Proteome of human HEK293T cells treated with the G-quadruplex ligand carboxypyridostatin [1-328 of 656]

Carboxypyridostatin (cPDS) is a small molecule that binds and stabilises G-quadruplexes, four-stranded structures formed by guanine-rich sequences, and it shows a preference for RNA over DNA G-quadruplexes. The study proposes that such RNA structures control the translation of nuclear-encoded mRNAs for mitochondrial proteins at the mitochondrial surface. Here, HEK293T cells were either treated with cPDS or left untreated, and whole-cell proteomes were compared.

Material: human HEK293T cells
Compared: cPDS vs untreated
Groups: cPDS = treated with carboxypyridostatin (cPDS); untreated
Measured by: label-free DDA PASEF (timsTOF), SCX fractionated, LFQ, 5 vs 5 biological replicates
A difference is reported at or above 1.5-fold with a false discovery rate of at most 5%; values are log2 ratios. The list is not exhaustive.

Of 5405 proteins compared, 326 were higher and 330 lower in “cPDS” than in “untreated”.

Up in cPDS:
gene name	accession	protein	log2 fold change	same direction in
AGRN	O00468	Agrin	+4.2	5/5
SDC4	P31431	Syndecan-4	+2.3	5/5
COL18A1	P39060	Collagen alpha-1(XVIII) chain	+2.1	5/5
APLP2	Q06481	Amyloid beta precursor like protein 2	+2.1	5/5
COP1	Q8NHY2	E3 ubiquitin-protein ligase COP1	+2.0	2/2
NEO1	Q92859	Neogenin	+1.9	5/5
TRPS1	Q9UHF7	Zinc finger transcription factor Trps1	+1.8	5/5
ROBO1	Q9Y6N7	Roundabout homolog 1	+1.8	5/5
SULF2	Q8IWU5	Extracellular sulfatase Sulf-2	+1.7	5/5
HMGN3	Q15651	High mobility group nucleosome-binding domain-containing protein 3	+1.7	5/5
ZNF148	Q9UQR1	Zinc finger protein 148	+1.7	5/5
ZNF280D	Q6N043	Zinc finger protein 280D	+1.5	5/5
PCDH7	O60245	Protocadherin-7	+1.4	5/5
GPC1	P35052	Glypican-1	+1.4	4/4
HMGXB4	Q9UGU5	HMG domain-containing protein 4	+1.3	5/5
UNC5C	O95185	Netrin receptor UNC5C	+1.3	4/4
PTMA	P06454	Prothymosin alpha	+1.3	5/5
MRPL50	Q8N5N7	Large ribosomal subunit protein mL50	+1.3	5/5
PGRMC1	O00264	Membrane-associated progesterone receptor component 1	+1.3	5/5
CENPB	P07199	Major centromere autoantigen B	+1.3	5/5
AHDC1	Q5TGY3	Transcription factor Gibbin	+1.3	5/5
TCF20	Q9UGU0	Transcription factor 20	+1.3	5/5
ERH	P84090	Enhancer of rudimentary homolog	+1.2	5/5
PRDM2	Q13029	PR domain zinc finger protein 2	+1.2	5/5
SALL1	Q9NSC2	Sal-like protein 1	+1.2	5/5
GAP43	P17677	Neuromodulin	+1.2	5/5
DGCR8	Q8WYQ5	Microprocessor complex subunit DGCR8	+1.2	5/5
PTPRG	P23470	Receptor-type tyrosine-protein phosphatase gamma	+1.1	4/4
SAMD1	Q6SPF0	Sterile alpha motif domain-containing protein 1	+1.1	5/5
PKP4	Q99569	Plakophilin-4	+1.1	5/5
CELSR2	Q9HCU4	Cadherin EGF LAG seven-pass G-type receptor 2	+1.1	3/3
CENPC	Q03188	Centromere protein C	+1.1	5/5
FAS	P25445	Tumor necrosis factor receptor superfamily member 6	+1.1	5/5
POLR1G	O15446	DNA-directed RNA polymerase I subunit RPA34	+1.1	5/5
ATAD2B	Q9ULI0	ATPase family AAA domain-containing protein 2B	+1.1	5/5
ZMYND11	Q15326	Zinc finger MYND domain-containing protein 11	+1.1	5/5
MGARP	Q8TDB4	Protein MGARP	+1.1	4/4
D2HGDH	Q8N465	D-2-hydroxyglutarate dehydrogenase, mitochondrial	+1.1	5/5
EPN2	O95208	Epsin-2	+1.1	5/5
SF3B5	Q9BWJ5	Splicing factor 3B subunit 5	+1.0	5/5
PPHLN1	Q8NEY8	Periphilin-1	+1.0	5/5
PLEKHA7	Q6IQ23	Pleckstrin homology domain-containing family A member 7	+1.0	5/5
RCN2	Q14257	Reticulocalbin-2	+1.0	5/5
STIM2	Q9P246	Stromal interaction molecule 2	+1.0	4/4
LAMB2	P55268	Laminin subunit beta-2	+1.0	5/5
ZEB2	O60315	Zinc finger E-box-binding homeobox 2	+1.0	5/5
DNMT3B	Q9UBC3	DNA (cytosine-5)-methyltransferase 3B	+1.0	5/5
FN1	P02751	Fibronectin	+1.0	5/5
ITPR3	Q14573	Inositol 1,4,5-trisphosphate-gated calcium channel ITPR3	+1.0	5/5
GPC4	O75487	Glypican-4	+1.0	5/5
SLC16A10	Q8TF71	Monocarboxylate transporter 10	+1.0	5/5
SENP7	Q9BQF6	Sentrin-specific protease 7	+1.0	5/5
SLIT2	O94813	Slit homolog 2 protein	+1.0	5/5
RREB1	Q92766	Ras-responsive element-binding protein 1	+1.0	5/5
BRCA1	P38398	Breast cancer type 1 susceptibility protein	+1.0	5/5
CHCHD4	Q8N4Q1	Mitochondrial intermembrane space import and assembly protein 40	+1.0	5/5
H1-0	P07305	Histone H1.0	+1.0	5/5
TASOR2	Q5VWN6	Protein TASOR 2	+0.9	5/5
PBX2	P40425	Pre-B-cell leukemia transcription factor 2	+0.9	4/4
MIS18BP1	Q6P0N0	Mis18-binding protein 1	+0.9	5/5
MEAF6	Q9HAF1	Chromatin modification-related protein MEAF6	+0.9	5/5
CCDC71	Q8IV32	Coiled-coil domain-containing protein 71	+0.9	5/5
CTDSPL2	Q05D32	CTD small phosphatase-like protein 2	+0.9	5/5
RAI1	Q7Z5J4	Retinoic acid-induced protein 1	+0.9	5/5
KAT5	Q92993	Histone acetyltransferase KAT5	+0.9	5/5
RAB9B	Q9NP90	Ras-related protein Rab-9B	+0.9	5/5
GPC6	Q9Y625	Glypican-6	+0.9	5/5
ADAM15	Q13444	Disintegrin and metalloproteinase domain-containing protein 15	+0.9	5/5
ZNF384	Q8TF68	Zinc finger protein 384	+0.9	5/5
UBTD2	Q8WUN7	Ubiquitin domain-containing protein 2	+0.9	5/5
HOXA11	P31270	Homeobox protein Hox-A11	+0.9	5/5
CBX2	Q14781	Chromobox protein homolog 2	+0.9	5/5
ADAM17	P78536	Disintegrin and metalloproteinase domain-containing protein 17	+0.9	5/5
CWC15	Q9P013	Spliceosome-associated protein CWC15 homolog	+0.9	5/5
FAM241A	Q8N8J7	Uncharacterized protein FAM241A	+0.9	5/5
TTF1	Q15361	Transcription termination factor 1	+0.9	5/5
PHRF1	Q9P1Y6	PHD and RING finger domain-containing protein 1	+0.9	5/5
BEND3	Q5T5X7	BEN domain-containing protein 3	+0.9	5/5
DNMT3A	Q9Y6K1	DNA (cytosine-5)-methyltransferase 3A	+0.9	5/5
BCL7B	Q9BQE9	B-cell CLL/lymphoma 7 protein family member B	+0.9	5/5
ZNF644	Q9H582	Zinc finger protein 644	+0.9	5/5
PRR12	Q9ULL5	Proline-rich protein 12	+0.9	5/5
SLC4A2	P04920	Anion exchange protein 2	+0.9	5/5
ZBTB40	Q9NUA8	Zinc finger and BTB domain-containing protein 40	+0.9	5/5
CPSF4	O95639	Cleavage and polyadenylation specificity factor subunit 4	+0.9	5/5
ATAD5	Q96QE3	ATPase family AAA domain-containing protein 5	+0.8	5/5
TMOD2	Q9NZR1	Tropomodulin-2	+0.8	2/2
MDC1	Q14676	Mediator of DNA damage checkpoint protein 1	+0.8	5/5
SLC39A10	Q9ULF5	Zinc transporter ZIP10	+0.8	5/5
AGPAT1	Q99943	1-acyl-sn-glycerol-3-phosphate acyltransferase alpha	+0.8	4/4
VEZF1	Q14119	Vascular endothelial zinc finger 1	+0.8	5/5
RLF	Q13129	Zinc finger protein Rlf	+0.8	5/5
LRIF1	Q5T3J3	Ligand-dependent nuclear receptor-interacting factor 1	+0.8	5/5
RBM4B	Q9BQ04	RNA-binding protein 4B	+0.8	5/5
DDX52	Q9Y2R4	Probable ATP-dependent RNA helicase DDX52	+0.8	5/5
ZFHX4	Q86UP3	Zinc finger homeobox protein 4	+0.8	5/5
BRD1	O95696	Bromodomain-containing protein 1	+0.8	5/5
FAM210B	Q96KR6	Protein FAM210B, mitochondrial	+0.8	5/5
ZBTB33	Q86T24	Transcriptional regulator Kaiso	+0.8	5/5
SLC39A14	Q15043	Metal cation symporter ZIP14	+0.8	5/5
NR2C2	P49116	Nuclear receptor subfamily 2 group C member 2	+0.8	5/5
RNPC3	Q96LT9	RNA-binding region-containing protein 3	+0.8	5/5
LAMB1	P07942	Laminin subunit beta-1	+0.8	5/5
CTCF	P49711	Transcriptional repressor CTCF	+0.8	5/5
AUP1	Q9Y679	Lipid droplet-regulating VLDL assembly factor AUP1	+0.8	5/5
EPC2	Q52LR7	Enhancer of polycomb homolog 2	+0.8	5/5
BRD7	Q9NPI1	Bromodomain-containing protein 7	+0.8	5/5
CENPV	Q7Z7K6	Centromere protein V	+0.8	5/5
PCGF1	Q9BSM1	Polycomb group RING finger protein 1	+0.8	5/5
TTC14	Q96N46	Tetratricopeptide repeat protein 14	+0.8	5/5
NRP1	O14786	Neuropilin-1	+0.8	5/5
POM121	Q96HA1	Nuclear envelope pore membrane protein POM 121	+0.8	5/5
JUND	P17535	Transcription factor JunD	+0.8	5/5
RRP36	Q96EU6	Ribosomal RNA processing protein 36 homolog	+0.8	5/5
PTPRA	P18433	Receptor-type tyrosine-protein phosphatase alpha	+0.8	5/5
KMT2B	Q9UMN6	Histone-lysine N-methyltransferase 2B	+0.8	5/5
KNOP1	Q1ED39	Lysine-rich nucleolar protein 1	+0.8	5/5
HMGN1	P05114	Non-histone chromosomal protein HMG-14	+0.8	5/5
PHF21A	Q96BD5	PHD finger protein 21A	+0.8	5/5
APC	P25054	Adenomatous polyposis coli protein	+0.8	5/5
PLXNA1	Q9UIW2	Plexin-A1	+0.8	5/5
COBL	O75128	Protein cordon-bleu	+0.8	5/5
MPP7	Q5T2T1	MAGUK p55 subfamily member 7	+0.8	4/4
NSD1	Q96L73	Histone-lysine N-methyltransferase, H3 lysine-36 specific	+0.8	5/5
CADM1	Q9BY67	Cell adhesion molecule 1	+0.8	5/5
ZNF687	Q8N1G0	Zinc finger protein 687	+0.8	5/5
UTP23	Q9BRU9	rRNA-processing protein UTP23 homolog	+0.8	5/5
WDR46	O15213	WD repeat-containing protein 46	+0.8	5/5
INCENP	Q9NQS7	Inner centromere protein	+0.8	5/5
AKAP17A	Q02040	A-kinase anchor protein 17A	+0.8	5/5
NOL10	Q9BSC4	Nucleolar protein 10	+0.8	5/5
RNF169	Q8NCN4	E3 ubiquitin-protein ligase RNF169	+0.8	5/5
RBPJ	Q06330	Recombining binding protein suppressor of hairless	+0.8	5/5
POLR1E	Q9GZS1	DNA-directed RNA polymerase I subunit RPA49	+0.8	5/5
HMGA1	P17096	High mobility group protein HMG-I/HMG-Y	+0.8	5/5
ISG20L2	Q9H9L3	Interferon-stimulated 20 kDa exonuclease-like 2	+0.8	5/5
SLTM	Q9NWH9	SAFB-like transcription modulator	+0.7	5/5
HOXD13	P35453	Homeobox protein Hox-D13	+0.7	5/5
DDX51	Q8N8A6	ATP-dependent RNA helicase DDX51	+0.7	5/5
SLC18B1	Q6NT16	MFS-type transporter SLC18B1	+0.7	5/5
CYB5B	O43169	Cytochrome b5 type B	+0.7	5/5
PALM	O75781	Paralemmin-1	+0.7	5/5
RALY	Q9UKM9	RNA-binding protein Raly	+0.7	5/5
NOP53	Q9NZM5	Ribosome biogenesis protein NOP53	+0.7	5/5
YTHDC1	Q96MU7	YTH domain-containing protein 1	+0.7	5/5
KAT6A	Q92794	Histone acetyltransferase KAT6A	+0.7	5/5
KIRREL1	Q96J84	Kin of IRRE-like protein 1	+0.7	5/5
PTPRS	Q13332	Receptor-type tyrosine-protein phosphatase S	+0.7	5/5
ATF3	P18847	Cyclic AMP-dependent transcription factor ATF-3	+0.7	5/5
RBFOX2	O43251	RNA binding protein fox-1 homolog 2	+0.7	5/5
KMT2A	Q03164	Histone-lysine N-methyltransferase 2A	+0.7	5/5
RBM15B	Q8NDT2	Putative RNA-binding protein 15B	+0.7	5/5
CTSC	P53634	Dipeptidyl peptidase 1	+0.7	5/5
NOL8	Q76FK4	Nucleolar protein 8	+0.7	5/5
TAF1	P21675	Transcription initiation factor TFIID subunit 1	+0.7	5/5
TMEM201	Q5SNT2	Transmembrane protein 201	+0.7	5/5
LCOR	Q96JN0	Ligand-dependent corepressor	+0.7	5/5
NDC1	Q9BTX1	Nucleoporin NDC1	+0.7	5/5
H1-2	P16403	Histone H1.2	+0.7	5/5
ZNF512	Q96ME7	Zinc finger protein 512	+0.7	5/5
HIC2	Q96JB3	Hypermethylated in cancer 2 protein	+0.7	5/5
UBN2	Q6ZU65	Ubinuclein-2	+0.7	5/5
LEMD3	Q9Y2U8	Inner nuclear membrane protein Man1	+0.7	5/5
SRFBP1	Q8NEF9	Serum response factor-binding protein 1	+0.7	5/5

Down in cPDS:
gene	protein id	protein	log2 fold change	same direction in
DIS3L	Q8TF46	DIS3-like exonuclease 1	-2.3	4/4
PHKB	Q93100	Phosphorylase b kinase regulatory subunit beta	-1.4	4/4
METTL5	Q9NRN9	rRNA N(6)-adenosine-methyltransferase METTL5	-1.3	3/3
NSUN6	Q8TEA1	tRNA (cytosine(72)-C(5))-methyltransferase NSUN6	-1.2	5/5
BIN1	O00499	Myc box-dependent-interacting protein 1	-1.2	4/4
AS3MT	Q9HBK9	Arsenite methyltransferase	-1.1	3/3
MELK	Q14680	Maternal embryonic leucine zipper kinase	-1.1	5/5
UBE2G1	P62253	Ubiquitin-conjugating enzyme E2 G1	-1.1	3/3
PLPBP	O94903	Pyridoxal phosphate homeostasis protein	-1.1	5/5
RAD51C	O43502	DNA repair protein RAD51 homolog 3	-1.1	4/4
UBE2V2	Q15819	Ubiquitin-conjugating enzyme E2 variant 2	-1.1	5/5
PPM1E	Q8WY54	Protein phosphatase 1E	-1.0	5/5
SMAP1	Q8IYB5	Stromal membrane-associated protein 1	-1.0	4/4
GMEB1	Q9Y692	Glucocorticoid modulatory element-binding protein 1	-1.0	4/4
ELP3	Q9H9T3	Elongator complex protein 3	-1.0	3/3
RIMOC1	A6NDU8	RAB7A-interacting MON1-CCZ1 complex subunit 1	-1.0	5/5
PEF1	Q9UBV8	Peflin	-1.0	3/3
ARF5	P84085	ADP-ribosylation factor 5	-1.0	5/5
RPS6KA3	P51812	Ribosomal protein S6 kinase alpha-3	-1.0	5/5
PSMB6	P28072	Proteasome subunit beta type-6	-0.9	5/5
AARSD1	Q9BTE6	Alanyl-tRNA editing protein Aarsd1	-0.9	4/4
MAP2K6	P52564	Dual specificity mitogen-activated protein kinase kinase 6	-0.9	5/5
PANK2	Q9BZ23	Pantothenate kinase 2, mitochondrial	-0.9	5/5
GLO1	Q04760	Lactoylglutathione lyase	-0.9	5/5
TXNDC17	Q9BRA2	Thioredoxin domain-containing protein 17	-0.9	5/5
DNAAF10	Q96MX6	Dynein axonemal assembly factor 10	-0.9	5/5
PPP4R3B	Q5MIZ7	Serine/threonine-protein phosphatase 4 regulatory subunit 3B	-0.9	5/5
CMBL	Q96DG6	Carboxymethylenebutenolidase homolog	-0.9	4/4
IMPA1	P29218	Inositol monophosphatase 1	-0.9	5/5
DPH5	Q9H2P9	Diphthine methyl ester synthase	-0.9	5/5
ZNF574	Q6ZN55	Zinc finger protein 574	-0.9	5/5
CRYZL1	O95825	Quinone oxidoreductase-like protein 1	-0.9	4/4
VPS50	Q96JG6	Syndetin	-0.9	5/5
SETD7	Q8WTS6	Histone-lysine N-methyltransferase SETD7	-0.9	3/3
CHEK2	O96017	Serine/threonine-protein kinase Chk2	-0.9	5/5
HEATR5B	Q9P2D3	HEAT repeat-containing protein 5B	-0.9	5/5
SAE1	Q9UBE0	SUMO-activating enzyme subunit 1	-0.9	5/5
NFKB2	Q00653	Nuclear factor NF-kappa-B p100 subunit	-0.9	5/5
CAPN7	Q9Y6W3	Calpain-7	-0.9	3/3
KCTD15	Q96SI1	BTB/POZ domain-containing protein KCTD15	-0.9	3/3
DDX11/DDX11L8	Q96FC9	ATP-dependent DNA helicase DDX11	-0.8	5/5
CLEC16A	Q2KHT3	Protein CLEC16A	-0.8	4/4
COTL1	Q14019	Coactosin-like protein	-0.8	4/4
MINDY3	Q9H8M7	Ubiquitin carboxyl-terminal hydrolase MINDY-3	-0.8	5/5
NCBP2	P52298	Nuclear cap-binding protein subunit 2	-0.8	5/5
STAT5B/STAT5A	P51692	Signal transducer and activator of transcription 5B	-0.8	5/5
PMM2	O15305	Phosphomannomutase 2	-0.8	5/5
NUBP2	Q9Y5Y2	Cytosolic Fe-S cluster assembly factor NUBP2	-0.8	5/5
ATE1	O95260	Arginyl-tRNA--protein transferase 1	-0.8	5/5
MAPK8	P45983	Mitogen-activated protein kinase 8	-0.8	5/5
GSTCD	Q8NEC7	Glutathione S-transferase C-terminal domain-containing protein	-0.8	5/5
CASP2	P42575	Caspase-2	-0.8	4/5
TUT1	Q9H6E5	Speckle targeted PIP5K1A-regulated poly(A) polymerase	-0.8	5/5
S100A13	Q99584	Protein S100-A13	-0.8	4/4
TUBB2B	Q9BVA1	Tubulin beta-2B chain	-0.8	5/5
SCRN3	Q0VDG4	Secernin-3	-0.8	5/5
UGDH	O60701	UDP-glucose 6-dehydrogenase	-0.8	5/5
KTI12	Q96EK9	Protein KTI12 homolog	-0.8	5/5
FAF1	Q9UNN5	FAS-associated factor 1	-0.8	5/5
RCC2	Q9P258	Protein RCC2	-0.8	5/5
UBE2V1	Q13404	Ubiquitin-conjugating enzyme E2 variant 1	-0.8	5/5
UBE2T	Q9NPD8	Ubiquitin-conjugating enzyme E2 T	-0.8	5/5
SBNO1	A3KN83	Protein strawberry notch homolog 1	-0.8	5/5
TPMT	P51580	Thiopurine S-methyltransferase	-0.8	5/5
CMTR1	Q8N1G2	Cap-specific mRNA (nucleoside-2'-O-)-methyltransferase 1	-0.8	5/5
NAMPT	P43490	Nicotinamide phosphoribosyltransferase	-0.8	5/5
FTO	Q9C0B1	Alpha-ketoglutarate-dependent dioxygenase FTO	-0.8	5/5
MAP2K4	P45985	Dual specificity mitogen-activated protein kinase kinase 4	-0.8	4/5
MCMBP	Q9BTE3	Mini-chromosome maintenance complex-binding protein	-0.8	5/5
PPP2R2A	P63151	Serine/threonine-protein phosphatase 2A 55 kDa regulatory subunit B alpha isoform	-0.8	5/5
BICD2	Q8TD16	Protein bicaudal D homolog 2	-0.8	5/5
SOD1	P00441	Superoxide dismutase [Cu-Zn]	-0.8	5/5
PPP4C	P60510	Serine/threonine-protein phosphatase 4 catalytic subunit	-0.8	5/5
COG5	Q9UP83	Conserved oligomeric Golgi complex subunit 5	-0.8	5/5
UBE2E2	Q96LR5	Ubiquitin-conjugating enzyme E2 E2	-0.8	5/5
RPIA	P49247	Ribose-5-phosphate isomerase	-0.8	5/5
PHKA1	P46020	Phosphorylase b kinase regulatory subunit alpha, skeletal muscle isoform	-0.8	4/4
DDT/DDTL	P30046	D-dopachrome decarboxylase	-0.8	5/5
ELP2	Q6IA86	Elongator complex protein 2	-0.8	5/5
PSME4	Q14997	Proteasome activator complex subunit 4	-0.8	5/5
KIF11	P52732	Kinesin-like protein KIF11	-0.8	5/5
THOP1	P52888	Thimet oligopeptidase	-0.8	5/5
GSTM3	P21266	Glutathione S-transferase Mu 3	-0.8	5/5
CHUK	O15111	Inhibitor of nuclear factor kappa-B kinase subunit alpha	-0.8	5/5
RNF213	Q63HN8	E3 ubiquitin-protein ligase RNF213	-0.8	5/5
TALDO1	P37837	Transaldolase	-0.8	5/5
NCK1	P16333	SH2/SH3 adapter protein NCK1	-0.8	5/5
PPP4R3A	Q6IN85	Serine/threonine-protein phosphatase 4 regulatory subunit 3A	-0.8	5/5
DDX59	Q5T1V6	Probable ATP-dependent RNA helicase DDX59	-0.8	5/5
FBXO22	Q8NEZ5	F-box only protein 22	-0.8	5/5
XPOT	O43592	Exportin-T	-0.8	5/5
MOB1A/MOB1B	Q9H8S9	MOB kinase activator 1A	-0.7	5/5
DUT	P33316	Deoxyuridine 5'-triphosphate nucleotidohydrolase, mitochondrial	-0.7	5/5
PGM2	Q96G03	Phosphopentomutase	-0.7	5/5
AARS1	P49588	Alanine--tRNA ligase, cytoplasmic	-0.7	5/5
DBR1	Q9UK59	Lariat debranching enzyme	-0.7	5/5
PPM1F	P49593	Protein phosphatase 1F	-0.7	5/5
CCT5	P48643	T-complex protein 1 subunit epsilon	-0.7	5/5
CCT6A	P40227	T-complex protein 1 subunit zeta	-0.7	5/5
GSTO1	P78417	Glutathione S-transferase omega-1	-0.7	5/5
GDI2	P50395	Rab GDP dissociation inhibitor beta	-0.7	5/5
UMPS	P11172	Uridine 5'-monophosphate synthase	-0.7	5/5
PDCL3	Q9H2J4	Phosducin-like protein 3	-0.7	5/5
TRAPPC5	Q8IUR0	Trafficking protein particle complex subunit 5	-0.7	5/5
CHMP2A	O43633	Charged multivesicular body protein 2a	-0.7	4/4
EEF2	P13639	Elongation factor 2	-0.7	5/5
CDC123	O75794	Translation initiation factor eIF2 assembly protein	-0.7	5/5
MAP2K2	P36507	Dual specificity mitogen-activated protein kinase kinase 2	-0.7	5/5
CCT7	Q99832	T-complex protein 1 subunit eta	-0.7	5/5
HPRT1	P00492	Hypoxanthine-guanine phosphoribosyltransferase	-0.7	5/5
GMDS	O60547	GDP-mannose 4,6 dehydratase	-0.7	5/5
NUDCD2	Q8WVJ2	NudC domain-containing protein 2	-0.7	4/4
IFT56	A0AVF1	Intraflagellar transport protein 56	-0.7	4/5
PRPS2	P11908	Ribose-phosphate pyrophosphokinase 2	-0.7	5/5
WDR77	Q9BQA1	Methylosome protein WDR77	-0.7	5/5
SAMHD1	Q9Y3Z3	Deoxynucleoside triphosphate triphosphohydrolase SAMHD1	-0.7	5/5
LDHA	P00338	L-lactate dehydrogenase A chain	-0.7	5/5
NUDCD3	Q8IVD9	NudC domain-containing protein 3	-0.7	5/5
NCDN	Q9UBB6	Neurochondrin	-0.7	5/5
IFIT5	Q13325	Interferon-induced protein with tetratricopeptide repeats 5	-0.7	5/5
APEH	P13798	Acylamino-acid-releasing enzyme	-0.7	5/5
NUDT5	Q9UKK9	ADP-sugar pyrophosphatase	-0.7	5/5
TXNRD1	Q16881	Thioredoxin reductase 1, cytoplasmic	-0.7	5/5
GLOD4	Q9HC38	Glyoxalase domain-containing protein 4	-0.7	5/5
DUSP3	P51452	Dual specificity protein phosphatase 3	-0.7	5/5
CCT3	P49368	T-complex protein 1 subunit gamma	-0.7	5/5
CHEK1	O14757	Serine/threonine-protein kinase Chk1	-0.7	5/5
RABEPK	Q7Z6M1	Rab9 effector protein with kelch motifs	-0.7	3/3
CAPN2	P17655	Calpain-2 catalytic subunit	-0.7	5/5
NEK3	P51956	Serine/threonine-protein kinase Nek3	-0.7	5/5
SH3PXD2B	A1X283	SH3 and PX domain-containing protein 2B	-0.7	5/5
ENSA	O43768	Alpha-endosulfine	-0.7	5/5
ALDOA	P04075	Fructose-bisphosphate aldolase A	-0.7	5/5
CCT8	P50990	T-complex protein 1 subunit theta	-0.7	5/5
TKFC	Q3LXA3	Triokinase/FMN cyclase	-0.7	5/5
MDH1	P40925	Malate dehydrogenase, cytoplasmic	-0.7	5/5
GYG1	P46976	Glycogenin-1	-0.7	5/5
ADISSP	Q9GZN8	Adipose-secreted signaling protein	-0.7	5/5
NAE1	Q13564	NEDD8-activating enzyme E1 regulatory subunit	-0.7	5/5
HEATR3	Q7Z4Q2	HEAT repeat-containing protein 3	-0.7	5/5
CCT2	P78371	T-complex protein 1 subunit beta	-0.7	5/5
CAMSAP2	Q08AD1	Calmodulin-regulated spectrin-associated protein 2	-0.7	5/5
MAPT	P10636	Microtubule-associated protein tau	-0.7	5/5
USP34	Q70CQ2	Ubiquitin carboxyl-terminal hydrolase 34	-0.7	5/5
UBE2R2	Q712K3	Ubiquitin-conjugating enzyme E2 R2	-0.7	4/4
PSME3IP1	Q9GZU8	PSME3-interacting protein	-0.7	5/5
PEPD	P12955	Xaa-Pro dipeptidase	-0.7	5/5
DDA1	Q9BW61	DET1- and DDB1-associated protein 1	-0.7	5/5
ENO2	P09104	Gamma-enolase	-0.7	5/5
CSK	P41240	Tyrosine-protein kinase CSK	-0.7	5/5
CA8	P35219	Carbonic anhydrase-related protein	-0.7	5/5
TBCA	O75347	Tubulin-specific chaperone A	-0.7	5/5
GDI1	P31150	Rab GDP dissociation inhibitor alpha	-0.7	5/5
CBL	P22681	E3 ubiquitin-protein ligase CBL	-0.7	5/5
UBE2K	P61086	Ubiquitin-conjugating enzyme E2 K	-0.7	5/5
DENR	O43583	Density-regulated protein	-0.7	5/5
UBE2M	P61081	NEDD8-conjugating enzyme Ubc12	-0.7	5/5
WRNIP1	Q96S55	ATPase WRNIP1	-0.7	5/5
CBS	P35520	Cystathionine beta-synthase	-0.7	5/5
FPGT	O14772	Fucose-1-phosphate guanylyltransferase	-0.7	3/3
PFN2	P35080	Profilin-2	-0.7	5/5
NIF3L1	Q9GZT8	NIF3-like protein 1	-0.7	5/5
TBCB	Q99426	Tubulin-folding cofactor B	-0.7	5/5
PGD	P52209	6-phosphogluconate dehydrogenase, decarboxylating	-0.7	5/5

Several of the largest increases are cell-surface or matrix heparan sulfate proteoglycans (agrin, syndecan-4, collagen XVIII, glypican-1) and axon-guidance receptors (ROBO1, neogenin, UNC5C), along with several zinc-finger and HMG-domain nuclear proteins. Many of the decreases are soluble cytosolic enzymes such as GLO1, PSPH, SRM and IMPA1. Cytoplasmic proteins tend to fall slightly as a group while most other compartments rise slightly, so modest changes should be read with that overall shift in mind.